MYO18B Unconventional myosin-XVIIIb, Homo sapiens [Q8IUG5]

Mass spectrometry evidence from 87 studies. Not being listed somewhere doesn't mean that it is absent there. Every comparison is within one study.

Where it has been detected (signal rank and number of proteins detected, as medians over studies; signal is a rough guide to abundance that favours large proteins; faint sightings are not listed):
* liver metastasis  #690 of 7000 (1 study)
* iPSC-derived cardioids  #860 of 4600 (1 study)
* cardiac microtissue  #1000 of 3300 (1 study)
* myotubes  #890 of 2500 (1 study)
* right atrium  #1300 of 5200 (2 studies, 790 to 1800)
* iPSC-derived cardiomyocytes  #1000 of 3300 (5 studies, 560 to 2600)
* hCMEC/D3 cells  #1100 of 3200 (1 study)
* heart left ventricle  #1000 of 3100 (5 studies, 560 to 1500)
* skeletal muscle  #1100 of 3200 (5 studies, 280 to 1800)
* MO3.13 cells  #820 of 1700 (1 study)
* left atrium  #1500 of 5300 (1 study)
* skeletal muscle fibers  #1300 of 2400 (4 studies, 930 to 1900)
* left ventricle  #2000 of 5600 (4 studies, 1900 to 2900)
* RERF-LC-KJ cells  #1600 of 3300 (1 study)
* cardiac organoids  #2100 of 5200 (2 studies, 1900 to 2300)
* interventricular septum  #2100 of 5400 (1 study)
* heart  #1800 of 3600 (2 studies, 920 to 2700)
* stem cell-derived cardiomyocyte aggregates  #1900 of 4000 (1 study)
* A2780 cells  #2600 of 7300 (1 study)
* SW1463 cells  #2900 of 8600 (1 study)
* ABC-1 cells  #1900 of 3300 (1 study)
* soleus muscle  #2300 of 4700 (2 studies, 1800 to 2800)
* colorectal tumor  #3300 of 10000 (1 study)
* MIA PaCa-2 cells  #3300 of 8600 (1 study)
* BeWo b30 cells  #2100 of 3400 (1 study)
* myocardium  #3100 of 6000 (1 study)
* U2OS cells  #3500 of 6700 (5 studies, 1700 to 4500)
* cerebral organoids  #3300 of 6100 (1 study)
* ovarian tumor  #4100 of 8900 (1 study)
* right atrial appendage  #2700 of 3900 (1 study)
* K562 cells  #3900 of 8200 (4 studies, 720 to 4900)
* CD4+CCR6- T cells  #3200 of 5000 (1 study)
* sperm  #3400 of 5600 (2 studies, 1100 to 5800)
* U-87 MG cells  #4000 of 7400 (1 study)
* BT-549 cells  #3300 of 4800 (1 study)
* midbrain organoids  #3800 of 6300 (1 study)
* HaCaT cells  #4700 of 9000 (2 studies, 3200 to 6300)
* A673 cells  #4000 of 6300 (1 study)
* NALM-6 cells  #4600 of 8100 (1 study)
* Merkel cell carcinoma xenograft tumor (Homo sapiens with Mus musculus)  #5300 of 11000 (1 study)
* SW620 cells  #4400 of 7200 (1 study)
* iPSC-derived cardiac cells  #4300 of 6800 (1 study)
* PC-3 cells  #4600 of 7500 (1 study)
* SNU-C5 cells  #4700 of 8000 (1 study)
* HepG2 cells  #4700 of 7800 (2 studies, 4500 to 4900)
* SNU-C5 cells (Homo sapiens with Escherichia coli)  #5200 of 9100 (1 study)
* RKO cells  #4700 of 7400 (1 study)
* A549 cells  #5100 of 8500 (2 studies, 4600 to 5500)
* HUVEC  #4500 of 6500 (1 study)
* CD34+ hematopoietic stem/progenitor cells  #4700 of 7000 (1 study)
* MCF10A cells  #5300 of 8300 (2 studies, 4600 to 6000)
* lymphoma cell lines  #5700 of 9100 (1 study)

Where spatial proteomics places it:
* nucleus  U2OS cells
* nucleus/chromatin  U2OS cells

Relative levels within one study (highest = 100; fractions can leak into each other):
* BE-13 cells 100, ALL-SIL cells 89, PEER cells 49, TMD5 cells 43, down to RPMI-8402 cells 2

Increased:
* human embryonic stem cell-derived skeletal muscle myotubes (GENEA016 line) differentiated in culture; testosterone, follistatin and myokine cocktail combined vs untreated: 1.7x (n=3)
* human embryonic stem cell-derived skeletal muscle myotubes (GENEA016 line) differentiated in culture; follistatin vs untreated: 1.5x (n=3)
* human HT-1080 fibrosarcoma cells; elesclomol with CuCl2 vs vehicle (DMSO): 2.1x (n=3)
* human iPSC-derived cardiomyocytes; day 60 vs day 5 of maturation, wild type: quantified only in WT day 60 flat (n=3)
* human iPSC-derived cardiomyocytes; day 60 vs day 5 of maturation, cTnC D65A mutant: quantified only in D65A day 60 flat (n=3)
* immortalized human KM155C25 skeletal muscle satellite cells; differentiation day 2 (48 h) vs proliferating myoblasts (day -1): 2.1x (n=3)
* immortalized human KM155C25 skeletal muscle satellite cells; differentiation day 3 (72 h) vs proliferating myoblasts (day -1): 2.6x (n=3)
* immortalized human KM155C25 skeletal muscle satellite cells; differentiation day 4 (96 h) vs proliferating myoblasts (day -1): 2.8x (n=3)

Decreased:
* cultured human cells (FamC set); Torin plus ATR inhibitor vs Torin alone: 1.3x (n=4)
* human induced pluripotent stem cells 201B7 vs human dermal fibroblasts HDF1388 in culture; iPSC 201B7 vs parental dermal fibroblasts: 12x (n=3)
* human U937 promonocytic cells; DON plus prostratin vs untreated: 1.5x (n=3)

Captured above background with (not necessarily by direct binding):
* streptavidin bead pull-downs from lysates of differentiated human KM571 muscle cells; 2'MOE phosphorothioate SSO pull-down vs beads alone: 3.5x (n=3)
* anti-TBC1D4 immunoprecipitates from human skeletal muscle; anti-TBC1D4 pull-down (insulin-stimulated) vs control IgG: quantified only in Insulin (n=4)
* BioID proximity-labelled proteins from human T-REx HEK293 cells; Env BioID vs negative control: 7.9x (n=4)

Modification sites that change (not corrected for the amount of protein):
* K1798 ubiquitylation (GlyGly on lysine) (Q8IUG5): left atrial appendage tissue of patients undergoing cardiac valve surgery; atrial fibrillation vs sinus rhythm: 3.7x lower (n=3)